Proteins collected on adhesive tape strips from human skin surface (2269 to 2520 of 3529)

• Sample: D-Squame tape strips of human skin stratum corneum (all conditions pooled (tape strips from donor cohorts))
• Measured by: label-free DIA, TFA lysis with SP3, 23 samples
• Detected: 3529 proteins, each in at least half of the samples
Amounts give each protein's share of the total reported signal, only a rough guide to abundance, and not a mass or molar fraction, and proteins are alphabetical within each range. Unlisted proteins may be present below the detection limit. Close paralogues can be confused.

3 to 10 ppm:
gene	protein_name
AACS	Acetoacetyl-CoA synthetase
AADACL2	Arylacetamide deacetylase-like 2
ACACA	Acetyl-CoA carboxylase 1
ACP2	Lysosomal acid phosphatase
ADSS2	Adenylosuccinate synthetase isozyme 2
AFG3L2	Mitochondrial inner membrane m-AAA protease component AFG3L2
AGL	Glycogen debranching enzyme
AGO2	Protein argonaute-2
AHCYL1	S-adenosylhomocysteine hydrolase-like protein 1
ALDH1A3	Retinaldehyde dehydrogenase 3
ALOX12	Polyunsaturated fatty acid lipoxygenase ALOX12
ANK3	Ankyrin-3
ANKRD13A	Ankyrin repeat domain-containing protein 13A
ANKRD35	Ankyrin repeat domain-containing protein 35
AP1G2	AP-1 complex subunit gamma-like 2
APOL2	Apolipoprotein L2
APP	Amyloid-beta precursor protein
ARFIP2	Arfaptin-2
ARL3	ADP-ribosylation factor-like protein 3
ARL8A	ADP-ribosylation factor-like protein 8A
ASCC1	Activating signal cointegrator 1 complex subunit 1
ASCC3	Activating signal cointegrator 1 complex subunit 3
ATG2A	Autophagy-related protein 2 homolog A
ATG3	Ubiquitin-like-conjugating enzyme ATG3
ATG7	Ubiquitin-like modifier-activating enzyme ATG7
BABAM2	BRISC and BRCA1-A complex member 2
BCAS2	Pre-mRNA-splicing factor SPF27
BORCS5	BLOC-1-related complex subunit 5
BRIX1	Ribosome biogenesis protein BRX1 homolog
C1R	Complement C1r subcomponent
CA1	Carbonic anhydrase 1
CALCOCO1	Calcium-binding and coiled-coil domain-containing protein 1
CAMSAP3	Calmodulin-regulated spectrin-associated protein 3
CASZ1	Zinc finger protein castor homolog 1
CAVIN1	Caveolae-associated protein 1
CCAR1	Cell division cycle and apoptosis regulator protein 1
CCDC22	Coiled-coil domain-containing protein 22
CD2AP	CD2-associated protein
CDIPT	CDP-diacylglycerol--inositol 3-phosphatidyltransferase
CDK11B	Cyclin-dependent kinase 11B
CDK2	Cyclin-dependent kinase 2
CDV3	Protein CDV3 homolog
CEACAM8	Cell adhesion molecule CEACAM8
CFI	Complement factor I
CHD4	Chromodomain-helicase-DNA-binding protein 4
CIAO2B	Cytosolic iron-sulfur assembly component 2B
CIAPIN1	Anamorsin
CLASP1	CLIP-associating protein 1
CLEC2A	C-type lectin domain family 2 member A
CLN5	Bis(monoacylglycero)phosphate synthase CLN5
CNN3	Calponin-3
CNOT3	CCR4-NOT transcription complex subunit 3
COL6A3	Collagen alpha-3(VI) chain
COMMD2	COMM domain-containing protein 2
COMMD3	COMM domain-containing protein 3
COMMD4	COMM domain-containing protein 4
COPS2	COP9 signalosome complex subunit 2
COPS4	COP9 signalosome complex subunit 4
COQ9	Ubiquinone biosynthesis protein COQ9, mitochondrial
CRLF3	Cytokine receptor-like factor 3
CROT	Peroxisomal carnitine O-octanoyltransferase
CRYBG2	Beta/gamma crystallin domain-containing protein 2
CSTF1	Cleavage stimulation factor subunit 1
CUL1	Cullin-1
DIP2B	Disco-interacting protein 2 homolog B
DIS3	Exosome complex exonuclease RRP44
DNAJA4	DnaJ homolog subfamily A member 4
DNAJC8	DnaJ homolog subfamily C member 8
DUSP3	Dual specificity protein phosphatase 3
ECPAS	Proteasome adapter and scaffold protein ECM29
EEA1	Early endosome antigen 1
EGFR	Epidermal growth factor receptor
ERGIC2	Endoplasmic reticulum-Golgi intermediate compartment protein 2
EXOC7	Exocyst complex component 7
FAM136A	Protein FAM136A
FAM83G	Protein FAM83G
FCHO2	F-BAR domain only protein 2
FDFT1	Squalene synthase
FDXR	NADPH:adrenodoxin oxidoreductase, mitochondrial
FERMT1	Fermitin family homolog 1
FTH1	Ferritin heavy chain
GALE	UDP-glucose 4-epimerase
GAPVD1	GTPase-activating protein and VPS9 domain-containing protein 1
GBA2	Non-lysosomal glucosylceramidase
GET4	Golgi to ER traffic protein 4 homolog
GGACT	Gamma-glutamylaminecyclotransferase
GHITM	Growth hormone-inducible transmembrane protein
GLYR1	Cytokine-like nuclear factor N-PAC
GNA13	Guanine nucleotide-binding protein subunit alpha-13
GOLGA7	Golgin subfamily A member 7
GPC1	Glypican-1
GRB7	Growth factor receptor-bound protein 7
GRK2	Beta-adrenergic receptor kinase 1
GSK3A	Glycogen synthase kinase-3 alpha
GTF2F2	General transcription factor IIF subunit 2
GTF2I	General transcription factor II-I
HELZ2	3'-5' exoribonuclease HELZ2
HEXIM1	Protein HEXIM1
HIBADH	3-hydroxyisobutyrate dehydrogenase, mitochondrial
HIGD1A	HIG1 domain family member 1A, mitochondrial
HLA-DQB1	HLA class II histocompatibility antigen, DQ beta 1 chain
HMGN4	High mobility group nucleosome-binding domain-containing protein 4
HOMER2	Homer protein homolog 2
HPR	Haptoglobin-related protein
HSD17B8	(3R)-3-hydroxyacyl-CoA dehydrogenase
HSPA13	Heat shock 70 kDa protein 13
IFFO2	Intermediate filament family orphan 2
IGBP1	Immunoglobulin-binding protein 1
IMPDH1	Inosine-5'-monophosphate dehydrogenase 1
IPO4	Importin-4
ITGB2	Integrin beta-2
ITPR3	Inositol 1,4,5-trisphosphate-gated calcium channel ITPR3
ITPRIP	Inositol 1,4,5-trisphosphate receptor-interacting protein
JMY	Junction-mediating and -regulatory protein
JTB	Protein JTB
JUNB	Transcription factor JunB
KCTD12	BTB/POZ domain-containing protein KCTD12
KIFC3	Kinesin-like protein KIFC3
LASP1	LIM and SH3 domain protein 1
LGALS1	Galectin-1
LGMN	Legumain
LNPK	Endoplasmic reticulum junction formation protein lunapark
LONP1	Lon protease homolog, mitochondrial
LRPAP1	Alpha-2-macroglobulin receptor-associated protein
LRRFIP1	Leucine-rich repeat flightless-interacting protein 1
LSS	Lanosterol synthase
LUM	Lumican
MAOA	Amine oxidase [flavin-containing] A
MAP7	Ensconsin
MAPK7	Mitogen-activated protein kinase 7
MAPKAPK2	MAP kinase-activated protein kinase 2
MARK2	Serine/threonine-protein kinase MARK2
MBOAT7	Membrane-bound acylglycerophosphatidylinositol O-acyltransferase MBOAT7
METRNL	Meteorin-like protein
MICALL1	MICAL-like protein 1
MIX23	Protein MIX23
MMP7	Matrilysin
MPP7	MAGUK p55 subfamily member 7
MRI1	Methylthioribose-1-phosphate isomerase
MROH1	Maestro heat-like repeat-containing protein family member 1
MRTO4	mRNA turnover protein 4 homolog
MTCH1	Mitochondrial carrier homolog 1
MVB12A	Multivesicular body subunit 12A
MYD88	Myeloid differentiation primary response protein MyD88
MYH1	Myosin-1
MYH10	Myosin-10
MYL1	Myosin light chain 1/3, skeletal muscle isoform
NAAA	N-acylethanolamine-hydrolyzing acid amidase
NADSYN1	Glutamine-dependent NAD(+) synthetase
NAE1	NEDD8-activating enzyme E1 regulatory subunit
NCK1	SH2/SH3 adapter protein NCK1
NDUFA4L2	NADH dehydrogenase [ubiquinone] 1 alpha subcomplex subunit 4-like 2
NEDD4L	E3 ubiquitin-protein ligase NEDD4-like
NUBP2	Cytosolic Fe-S cluster assembly factor NUBP2
NUDT15	Nucleotide triphosphate diphosphatase NUDT15
NUDT4	Diphosphoinositol polyphosphate phosphohydrolase 2
NUP62	Nuclear pore glycoprotein p62
PALLD	Palladin
PCK2	Phosphoenolpyruvate carboxykinase [GTP], mitochondrial
PDE6D	Retinal rod rhodopsin-sensitive cGMP 3',5'-cyclic phosphodiesterase subunit delta
PGLYRP1	Peptidoglycan recognition protein 1
PGLYRP4	Peptidoglycan recognition protein 4
PHACTR4	Phosphatase and actin regulator 4
PIGR	Polymeric immunoglobulin receptor
PIM1	Serine/threonine-protein kinase pim-1
PIN4	Peptidyl-prolyl cis-trans isomerase NIMA-interacting 4
PIR	Pirin
PLRG1	Pleiotropic regulator 1
PML	Protein PML
PMPCA	Mitochondrial-processing peptidase subunit alpha
POGLUT1	Protein O-glucosyltransferase 1
PON1	Serum paraoxonase/arylesterase 1
PON2	Serum paraoxonase/arylesterase 2
PPFIBP2	Liprin-beta-2
PPIL3	Peptidyl-prolyl cis-trans isomerase-like 3
PPM1F	Protein phosphatase 1F
PPM1G	Protein phosphatase 1G
PPME1	Protein phosphatase methylesterase 1
PPP1R12A	Protein phosphatase 1 regulatory subunit 12A
PPP5C	Serine/threonine-protein phosphatase 5
PPP6C	Serine/threonine-protein phosphatase 6 catalytic subunit
PRPF6	Pre-mRNA-processing factor 6
PRPSAP1	Phosphoribosyl pyrophosphate synthase-associated protein 1
PTPN23	Tyrosine-protein phosphatase non-receptor type 23
PYCR3	Pyrroline-5-carboxylate reductase 3
QKI	KH domain-containing RNA-binding protein QKI
RAB12	Ras-related protein Rab-12
RAB27A	Ras-related protein Rab-27A
RAB31	Ras-related protein Rab-31
RAB9A	Ras-related protein Rab-9A
RBM12	RNA-binding protein 12
RBP1	Retinol-binding protein 1
RELA	Transcription factor p65
RNMT	mRNA cap guanine-N(7) methyltransferase
RPS6KA4	Ribosomal protein S6 kinase alpha-4
RRS1	Ribosome biogenesis regulatory protein homolog
RTN3	Reticulon-3
RWDD1	RWD domain-containing protein 1
SARNP	SAP domain-containing ribonucleoprotein
SDF4	45 kDa calcium-binding protein
SEC62	Translocation protein SEC62
SELENOS	Selenoprotein S
SHTN1	Shootin-1
SKIC8	Superkiller complex protein 8
SLC25A13	Electrogenic aspartate/glutamate antiporter SLC25A13, mitochondrial
SLC25A24	Mitochondrial adenyl nucleotide antiporter SLC25A24
SLC35A4	SLC35A4 upstream open reading frame protein
SMAP2	Stromal membrane-associated protein 2
SMARCA5	SWI/SNF-related matrix-associated actin-dependent regulator of chromatin subfamily A member 5
SMARCD2	SWI/SNF-related matrix-associated actin-dependent regulator of chromatin subfamily D member 2
SNRNP200	U5 small nuclear ribonucleoprotein 200 kDa helicase
SNRNP40	U5 small nuclear ribonucleoprotein 40 kDa protein
SRRT	Serrate RNA effector molecule homolog
SSH3	Protein phosphatase Slingshot homolog 3
STAMBP	STAM-binding protein
STK38	Serine/threonine-protein kinase 38
STK4	Serine/threonine-protein kinase 4
STMN1	Stathmin
SUCLA2	Succinate--CoA ligase [ADP-forming] subunit beta, mitochondrial
SUMO1	Small ubiquitin-related modifier 1
SUN1	SUN domain-containing protein 1
SUPT16H	FACT complex subunit SPT16
SUPT5H	Transcription elongation factor SPT5
SYK	Tyrosine-protein kinase SYK
SYVN1	E3 ubiquitin-protein ligase synoviolin
TBCB	Tubulin-folding cofactor B
TCHH	Trichohyalin
TDP2	Tyrosyl-DNA phosphodiesterase 2
TEAD3	Transcriptional enhancer factor TEF-5
TES	Testin
TEX264	Testis-expressed protein 264
TFAM	Transcription factor A, mitochondrial
TIMM44	Mitochondrial import inner membrane translocase subunit TIM44
TMPRSS11F	Transmembrane protease serine 11F
TMT1A	Thiol S-methyltransferase TMT1A
TMX1	Thioredoxin-related transmembrane protein 1
TOP2B	DNA topoisomerase 2-beta
TPM2	Tropomyosin beta chain
TRAPPC2/TRAPPC2B	Trafficking protein particle complex subunit 2
TRIM21	E3 ubiquitin-protein ligase TRIM21
TRIP12	E3 ubiquitin-protein ligase TRIP12
TUBAL3	Tubulin alpha chain-like 3
UBL4A	Ubiquitin-like protein 4A
UEVLD	Ubiquitin-conjugating enzyme E2 variant 3
UGT1A7	UDP-glucuronosyltransferase 1A7
VAMP7	Vesicle-associated membrane protein 7
VPS26C	Vacuolar protein sorting-associated protein 26C
WASH6P	WAS protein family homolog 6
WDR26	WD repeat-containing protein 26
WIPF2	WAS/WASL-interacting protein family member 2
ZC3HAV1	Zinc finger CCCH-type antiviral protein 1
ZNF800	Zinc finger protein 800